**Drosophila melanogaster CG10340 – GM04207p [Q95SB2]**

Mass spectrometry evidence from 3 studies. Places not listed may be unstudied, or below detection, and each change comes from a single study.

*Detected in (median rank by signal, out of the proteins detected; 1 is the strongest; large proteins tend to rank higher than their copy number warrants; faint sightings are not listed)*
* whole body; no. 960 of 3100 (1 study)
* head; no. 2900 of 5300 (1 study)

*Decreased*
* indirect flight muscles of adult Drosophila melanogaster; salm knockdown vs wild type: 2.5x (n=2)

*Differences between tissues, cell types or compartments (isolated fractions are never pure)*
* Drosophila melanogaster; jump muscle vs flight muscle: 7.5x lower (n=2)